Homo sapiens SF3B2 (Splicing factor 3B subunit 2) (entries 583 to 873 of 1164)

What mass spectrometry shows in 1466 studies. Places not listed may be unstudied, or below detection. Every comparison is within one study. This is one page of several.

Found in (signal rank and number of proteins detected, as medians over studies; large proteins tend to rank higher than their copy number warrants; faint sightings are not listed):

  bronchial epithelial cells (Homo sapiens with Severe acute respiratory syndrome coronavirus 2)  #880 of 5400 (1 study)
  exocrine pancreas  #920 of 5800 (2 studies, 830 to 1000)
  CuFi-5 cells  #740 of 3700 (1 study)
  MelJuSo cells  #870 of 5000 (2 studies, 290 to 1400)
  KGN cells  #800 of 4100 (3 studies, 500 to 1100)
  HFF-1 cells  #860 of 4700 (4 studies, 380 to 1100)
  NIH:OVCAR-3 cells  #880 of 4900 (1 study)
  ReN-derived astrocytes  #610 of 2300 (1 study)
  H226 cells  #710 of 3100 (1 study)
  C3A cells  #750 of 3400 (1 study)
  iPSC-derived neural stem cells (Homo sapiens with Zika virus)  #490 of 1500 (1 study)
  mature monocyte-derived dendritic cells  #790 of 3800 (1 study)
  tumor-associated macrophages  #880 of 4700 (2 studies, 230 to 1500)
  dermal fibroblasts  #950 of 5300 (10 studies, middle half 860 to 1600)
  articular chondrocytes  #1100 of 7200 (1 study)
  143B cells  #880 of 4500 (1 study)
  pheochromocytoma cells  #790 of 3600 (1 study)
  monocyte-derived dendritic cells  #610 of 2100 (1 study)
  H292 cells  #540 of 1700 (1 study)
  coronary artery endothelial cells  #830 of 3900 (4 studies, 230 to 920)
  foreskin fibroblasts  #730 of 3000 (3 studies, 460 to 1300)
  AML blasts  #1000 of 5800 (2 studies, 300 to 1700)
  bronchial epithelial cells  #830 of 3700 (3 studies, 650 to 940)
  colorectal tumor  #870 of 4000 (5 studies, 760 to 980)
  cardiac fibroblasts  #780 of 3200 (2 studies, 700 to 850)
  mature monocyte-derived dendritic cells (Homo sapiens with human herpesvirus 1)  #860 of 3800 (1 study)
  epidermal keratinocytes  #760 of 2900 (3 studies, 520 to 810)
  prostate  #700 of 2500 (3 studies, 410 to 860)
  glomeruli  #870 of 3800 (2 studies, 790 to 940)
  HCA2 fibroblasts  #620 of 2000 (1 study)
  Huh-7 Lunet cells  #730 of 2700 (1 study)
  adipose-derived stem cells  #780 of 3100 (1 study)
  prostate tumor orthograft (Homo sapiens with Mus musculus)  #770 of 3000 (1 study)
  monocyte-derived mature dendritic cells  #890 of 3900 (1 study)
  3D bone model  #830 of 3300 (1 study)
  cortical neurons  #670 of 2200 (1 study)
  colon mucosa  #880 of 3700 (4 studies, 820 to 1300)
  pancreatic tumor  #1000 of 5100 (4 studies, 690 to 1200)
  adipose tissue mast cells  #800 of 3000 (1 study)
  synovial membrane  #1200 of 7000 (1 study)
  HCC1937 cells  #930 of 4100 (1 study)
  dental pulp stem cells  #970 of 4400 (1 study)
  meibomian gland carcinoma cells  #900 of 3800 (1 study)
  skin  #870 of 3400 (9 studies, middle half 600 to 1200)
  mature monocyte-derived dendritic cells (Homo sapiens with human herpesvirus 2)  #920 of 3800 (1 study)
  hepatocyte-like cells  #860 of 3300 (1 study)
  differentiated SH-SY5Y cells  #550 of 1300 (1 study)
  gingival fibroblasts (Homo sapiens with Human alphaherpesvirus 1)  #1100 of 5200 (1 study)
  macrophages  #910 of 3600 (2 studies, 880 to 940)
  lung microvascular endothelial cells  #1000 of 4600 (1 study)
  liver metastasis  #1300 of 7000 (1 study)
  cartilage chondrocytes  #850 of 3100 (1 study)
  Caki-1 cells  #720 of 2200 (3 studies, 370 to 740)
  monocyte-derived mature dendritic cells (Homo sapiens with Human alphaherpesvirus 2)  #950 of 3900 (1 study)
  blood neutrophils  #960 of 3900 (8 studies, middle half 930 to 1300)
  prefrontal cortex  #1400 of 8500 (1 study)
  monocyte-derived mature dendritic cells (Homo sapiens with Human alphaherpesvirus 1)  #960 of 3900 (1 study)
  podocytes  #800 of 2700 (2 studies, 560 to 1000)
  skin mast cells  #840 of 2900 (1 study)
  bone marrow mesenchymal stromal cells  #1100 of 4800 (2 studies, 870 to 1300)
  stem cell-derived cardiomyocyte aggregates  #980 of 4000 (1 study)
  placental villi (Homo sapiens with Zika virus)  #900 of 3200 (1 study)
  air-liquid interface bronchial epithelial cultures (Homo sapiens with Rhinovirus C)  #690 of 1900 (1 study)
  primary hepatocytes  #1200 of 5400 (2 studies, 1100 to 1200)
  786-O cells  #690 of 1900 (2 studies, 580 to 800)
  H1944 cells  #820 of 2700 (1 study)
  epithelium overlying fibroblastic foci  #800 of 2500 (1 study)
  placental villi  #910 of 3200 (1 study)
  differentiated neural progenitor cells  #1200 of 5900 (1 study)
  thyroid  #710 of 1900 (1 study)
  PANC-1 and stellate cell co-culture  #760 of 2200 (1 study)
  paraganglioma  #950 of 3500 (1 study)
  esophagus  #950 of 3400 (5 studies, 610 to 1000)
  intestinal epithelial cell monolayers  #1200 of 5500 (1 study)
  alveolar type 2 epithelial cells  #830 of 2600 (1 study)
  pancreatic ductal adenocarcinoma cells  #620 of 1400 (1 study)
  prostate tumor xenograft  #640 of 1500 (1 study)
  keratinocytes  #1100 of 4100 (6 studies, 390 to 1400)
  bone marrow stromal stem cells  #1000 of 3700 (1 study)
  tonsil  #1000 of 3600 (2 studies, 760 to 1300)
  HGEK-16 gingival keratinocytes (Homo sapiens with Aggregatibacter aphrophilus with Aggregatibacter actinomycetemcomitans)  #970 of 3300 (1 study)
  HGEK-16 gingival keratinocytes  #940 of 3100 (1 study)
  lung  #980 of 3400 (9 studies, middle half 640 to 1000)
  iPSC-derived midbrain dopaminergic neurons  #1400 of 6800 (2 studies, 1300 to 1500)
  monocyte-derived macrophages  #1100 of 4300 (9 studies, middle half 820 to 1300)
  RMG-1 cells  #860 of 2500 (1 study)
  NCI-H292 cells  #770 of 2000 (1 study)
  BT12 cells  #830 of 2400 (1 study)
  exocrine pancreas parenchyma  #850 of 2500 (1 study)
  iPSC-derived macrophages  #1200 of 4500 (4 studies, 880 to 1800)
  pelvis bone marrow  #1300 of 5500 (1 study)
  bile duct  #910 of 2800 (2 studies, 570 to 1300)
  ileum  #1000 of 3500 (1 study)
  neural retina  #500 of 810 (1 study)
  olfactory neuroepithelial cells  #960 of 2900 (1 study)
  pancreatic ductal adenocarcinoma xenograft (Homo sapiens with Mus musculus)  #940 of 2800 (1 study)
  hTERT-BJ-5ta fibroblasts  #860 of 2300 (1 study)
  colon goblet cells  #1500 of 6800 (1 study)
  organotypic epidermis  #1500 of 6700 (1 study)
  MDA-MB-415 cells  #1100 of 4000 (1 study)
  kidney  #1100 of 3400 (6 studies, 930 to 1700)
  intestinal organoid monolayers (Homo sapiens with microbial community)  #1400 of 6300 (1 study)
  bone marrow mesenchymal progenitor cells  #1100 of 3500 (1 study)
  urinary bladder  #1200 of 4600 (1 study)
  breast  #1200 of 4200 (4 studies, 250 to 1800)
  iPSC-derived microglia  #1500 of 6500 (3 studies, 410 to 1800)
  CHP-212 cells  #810 of 1900 (1 study)
  amniotic fluid cells  #960 of 2700 (1 study)
  CD8+ T cell clones  #990 of 2800 (1 study)
  myoblasts (Homo sapiens with Zika virus)  #1100 of 3300 (1 study)
  nasal epithelium ALI culture  #1200 of 4300 (1 study)
  glioblastoma tumor  #1000 of 3100 (1 study)
  cerebellum  #1100 of 3700 (5 studies, 900 to 1800)
  medial ganglionic eminence  #520 of 760 (1 study)
  SGBS preadipocytes  #960 of 2600 (1 study)
  C-33 A cells  #690 of 1400 (1 study)
  myotubes  #950 of 2500 (3 studies, 940 to 1400)
  HMEC-1 cells  #1100 of 3300 (1 study)
  rectal cancer  #1200 of 4000 (1 study)
  lateral ganglionic eminence  #530 of 770 (1 study)
  microglia  #1600 of 7200 (1 study)
  Huh7 cells (Homo sapiens with Dengue virus)  #820 of 1800 (1 study)
  pancreatic stellate cells  #1200 of 4200 (1 study)
  adrenal gland  #1500 of 6300 (3 studies, 540 to 2000)
  myoblasts  #990 of 2700 (2 studies, 910 to 1100)
  neuroepithelial stem cells  #1100 of 3200 (1 study)
  liver  #1300 of 4700 (19 studies, middle half 1100 to 2400)
  skin dermal-epidermal junction  #590 of 920 (1 study)
  HFF-1 cells (Homo sapiens with Monkeypox virus)  #1100 of 3000 (1 study)
  nasal epithelium ALI culture (Homo sapiens with Severe acute respiratory syndrome coronavirus 2)  #1300 of 4300 (1 study)
  oral squamous cell carcinoma tissue  #800 of 1700 (1 study)
  motor cortex  #1100 of 3000 (1 study)
  IMR-90 cells  #1700 of 7500 (1 study)
  HGEK-16 gingival keratinocytes (Homo sapiens with Aggregatibacter aphrophilus)  #1100 of 3300 (1 study)
  HGEK-16 gingival keratinocytes (Homo sapiens with Aggregatibacter actinomycetemcomitans)  #1100 of 3300 (1 study)
  neutrophils  #1100 of 2900 (5 studies, 610 to 1300)
  limbal epithelial stem cells  #1300 of 4100 (1 study)
  menstrual blood-derived mesenchymal stem cells  #730 of 1300 (1 study)
  hippocampal graft (Homo sapiens with Mus musculus)  #1800 of 7600 (1 study)
  Purkinje cells  #1200 of 3400 (1 study)
  iPSC-derived dopaminergic neurons  #1900 of 8800 (1 study)
  dentate gyrus  #1400 of 4900 (1 study)
  jejunal enteroids  #1700 of 6700 (1 study)
  pancreatic stroma  #940 of 2000 (1 study)
  lung alveoli  #880 of 1700 (1 study)
  OMM2.5 cells  #1200 of 3400 (1 study)
  brown adipocytes  #1200 of 3100 (1 study)
  liver microtissues  #780 of 1300 (1 study)
  glomerulus  #920 of 1800 (4 studies, 730 to 1200)
  mature scar  #810 of 1400 (1 study)
  CD4+ CAR-T cells  #1500 of 5100 (1 study)
  duodenum  #740 of 1200 (1 study)
  CA1 region of hippocampus  #1600 of 5300 (1 study)
  lymph node  #980 of 2000 (1 study)
  dermis  #1100 of 2500 (2 studies, 940 to 1300)
  esophageal epithelium  #1100 of 2500 (1 study)
  Huh7 cells (Homo sapiens with Zika virus)  #940 of 1800 (1 study)
  olfactory mucosa  #1300 of 3300 (1 study)
  right atrial appendage  #1400 of 3900 (1 study)
  vertebra bone marrow  #1700 of 5400 (1 study)
  colon submucosa/wall  #1200 of 3000 (1 study)
  ileal surface epithelium  #730 of 1100 (1 study)
  iris  #1200 of 2800 (1 study)
  bronchoalveolar lavage fluid  #1300 of 3300 (2 studies, 800 to 1800)
  myospheres  #1100 of 2500 (1 study)
  intracellular in epithelial cells (Pseudomonas aeruginosa with Homo sapiens)  #1500 of 4200 (1 study)
  nasal secretions  #850 of 1400 (1 study)
  interventricular septum  #1700 of 5400 (1 study)
  Tig120 fibroblasts  #1400 of 3500 (1 study)
  kidney cortex  #1300 of 3100 (3 studies, 300 to 1800)
  QH cells  #1400 of 3500 (1 study)
  differentiated neurons  #1300 of 3200 (1 study)
  intestine  #1100 of 2400 (2 studies, 580 to 1700)
  iPSC-derived skeletal muscle cells  #810 of 1200 (1 study)
  gastric tumor tissue immune cells  #960 of 1600 (1 study)
  pelvis  #1800 of 5400 (1 study)
  CHLA-266 cells  #1300 of 2700 (1 study)
  metastatic tumor  #1100 of 2100 (1 study)
  skull bone marrow  #1600 of 4300 (1 study)
  fibroblastic foci  #1100 of 2000 (2 studies, 740 to 1500)
  Huh7 cells (Homo sapiens with Poliovirus)  #1000 of 1800 (1 study)
  circulating osteoprogenitor cells  #1300 of 2900 (1 study)
  skin organoid epidermis  #2100 of 7100 (1 study)
  heart  #1500 of 3500 (4 studies, 880 to 2200)
  WI-38 cells  #1300 of 2500 (1 study)
  epidermis of skin equivalent  #1500 of 3700 (1 study)
  coronary artery smooth muscle cells  #1500 of 3600 (2 studies, 1400 to 1700)
  ascending colon  #1200 of 2300 (1 study)
  perirhinal cortex  #1800 of 4900 (1 study)
  blastocyst  #2000 of 5800 (1 study)
  gastric tumor tissue  #1000 of 1500 (1 study)
  HepaRG cells  #1300 of 2300 (2 studies, 970 to 1600)
  right atrium  #1900 of 5200 (2 studies, 1900 to 2000)
  teratoma  #1600 of 3400 (1 study)
  dorsolateral prefrontal cortex  #1400 of 2800 (1 study)
  cultured adipocytes  #2100 of 6000 (1 study)
  cytotrophoblast progenitor cells  #1500 of 2900 (1 study)
  vertebra  #2100 of 5700 (1 study)
  hepatocytes  #1600 of 3500 (7 studies, 1100 to 2000)
  heart left ventricle  #2000 of 5500 (3 studies, 1200 to 2100)
  jejunal enterocytes  #2200 of 6200 (1 study)
  sonicate fluid  #1400 of 2700 (1 study)
  skeletal muscle myotubes  #1600 of 3400 (2 studies, 1400 to 1900)
  jejunal mucosa  #2300 of 6400 (1 study)
  placenta  #1400 of 2500 (1 study)
  aortic valve  #1800 of 3800 (1 study)
  carotid atherosclerotic plaque  #1900 of 4400 (1 study)
  left atrium  #2100 of 5300 (1 study)
  low-grade serous ovarian cancer cells  #1700 of 3400 (1 study)
  HFF cells infected with parasites (Toxoplasma gondii with Homo sapiens)  #1800 of 4000 (1 study)
  adipocytes  #1800 of 3700 (2 studies, 1700 to 1900)
  cerebral cortex  #2200 of 5500 (4 studies, 1700 to 3700)
  left ventricle  #2100 of 5000 (5 studies, 2000 to 2800)
  pancreatic tumor stroma  #1300 of 1900 (1 study)
  skull  #1900 of 4200 (2 studies, 1900 to 2000)
  anterior lens capsule  #2200 of 5500 (1 study)
  high-grade glioma  #1800 of 3500 (2 studies, 1500 to 2000)
  muscle-tendon tissue  #1600 of 3000 (1 study)
  hippocampus  #2100 of 4800 (3 studies, 1600 to 2200)
  frontal cortex  #2300 of 5500 (2 studies, 2100 to 2500)
  meningioma  #1400 of 2100 (1 study)
  left ventricle myocardium  #1600 of 2800 (1 study)
  skeletal muscle  #1800 of 3200 (5 studies, 1300 to 2600)
  visceral adipose tissue  #1600 of 2500 (1 study)
  white matter  #2300 of 5200 (2 studies, 2100 to 2600)
  stratum corneum  #1900 of 3500 (1 study)
  2-cell embryo  #2500 of 6100 (1 study)
  germinal vesicle oocytes  #2500 of 6000 (1 study)
  uterine fluid  #1600 of 2400 (1 study)
  entorhinal cortex  #2300 of 4800 (1 study)
  thoracic aorta  #2800 of 6800 (1 study)
  monocytes (Homo sapiens with Zika virus)  #1800 of 2800 (1 study)
  soleus muscle  #2300 of 4700 (2 studies, 1900 to 2700)
  hepatocyte spheroids  #2000 of 3200 (3 studies, 1800 to 2200)
  meninges  #2000 of 3100 (1 study)
  femoral artery  #2200 of 3600 (1 study)
  premotor cortex  #2200 of 3700 (1 study)
  olfactory bulb  #2100 of 3300 (1 study)
  mitral valve  #2000 of 3000 (1 study)
  sensorimotor cortex  #2200 of 3200 (1 study)
  middle temporal gyrus  #2300 of 3200 (1 study)
  substantia nigra  #3000 of 5200 (1 study)
  myocardium  #3200 of 6000 (1 study)
  temporal cortex  #3300 of 5300 (1 study)
  placenta barrier model  #3900 of 7000 (1 study)

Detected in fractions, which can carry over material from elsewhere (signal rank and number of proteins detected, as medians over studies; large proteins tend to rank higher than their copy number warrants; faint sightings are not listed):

  RPE1 cells, chromatin  #64 of 4600 (1 study)
  HEK293 cells, chromatin  #73 of 4500 (1 study)
  U2OS cells, microtubule-enriched residue  #59 of 2800 (1 study)
  endometrial tumor, extracellular vesicles  #37 of 900 (1 study)
  fibroblasts, nucleus  #100 of 6600 (1 study)
  fibroblasts, nucleus (Homo sapiens with Murine respirovirus)  #110 of 6600 (1 study)
  Huh7 cells, nucleus  #97 of 4200 (1 study)
  K562 cells, NP-40-soluble fraction  #120 of 5400 (1 study)
  HEK293T cells, microsomes  #140 of 6400 (1 study)
  KBM-7 cells, chromatin  #99 of 3200 (1 study)
  U2OS cells, chromatin  #120 of 3600 (2 studies, 60 to 180)
  foreskin fibroblasts, nucleus  #130 of 4500 (1 study)
  HEK293F cells, nucleus  #150 of 5100 (1 study)
  colorectal cancer cell lines, culture medium  #140 of 4100 (1 study)
  HAP1 cells, nucleus  #110 of 2400 (1 study)
  HCT116 cells, nucleus  #130 of 3100 (4 studies, 50 to 810)
  REH cells, nucleus  #93 of 1400 (1 study)
  rhabdomyosarcoma cells, membranes  #180 of 4500 (1 study)
  fetal cortex cerebroids, soluble ECM fraction  #140 of 2800 (1 study)
  Huh7 cells, cytoplasm  #210 of 5700 (1 study)
  Jurkat cells, nucleus  #120 of 1900 (1 study)
  lung cancer cell lines, culture medium  #180 of 4100 (1 study)
  pancreatic cancer cell lines, culture medium  #200 of 4100 (1 study)
  MDA-MB-231 cells, nucleus  #220 of 4600 (1 study)
  SU-DHL-5 cells, chromatin  #190 of 3400 (1 study)
  HEK293 cells, nucleoplasm  #210 of 3700 (2 studies, 170 to 250)
  U2OS cells, nucleus  #170 of 2300 (2 studies, 150 to 190)
  coronary artery endothelial cells, nucleus  #120 of 1200 (1 study)
  HEK293 cells, exported nanoparticle-condensate complexes  #180 of 2500 (1 study)
  cancer-associated fibroblasts, culture medium  #250 of 4100 (1 study)
  HEK293 cells, Sarkosyl-soluble fraction  #240 of 3300 (1 study)
  pancreatic cancer cell lines, cell surface  #250 of 3600 (1 study)
  HCT116 cells, cytoplasm  #240 of 3200 (1 study)
  MDS-L cells, nucleus  #220 of 2400 (1 study)
  NCI-H2081 cells, culture medium  #180 of 1400 (1 study)
  BEAS-2B cells, nucleus  #280 of 3600 (1 study)
  naive pluripotent stem cells, chromatin  #370 of 5600 (1 study)
  KG-1a cells, SMA-resistant membranes  #270 of 2700 (1 study)
  T-47D cells, extracellular vesicles  #140 of 690 (1 study)
  BLaER1 cells, chromatin  #360 of 4800 (1 study)
  pancreatic cancer cell lines, nucleus  #280 of 2800 (1 study)
  KM12L4a cells, culture medium  #290 of 2700 (1 study)
  kidney organoids, extracellular matrix  #340 of 3500 (1 study)
  HEK293T cells, FUS droplets  #280 of 2400 (1 study)
  A549 cells, nucleus  #220 of 1500 (1 study)
  HEK293 cells, nucleus  #200 of 1200 (1 study)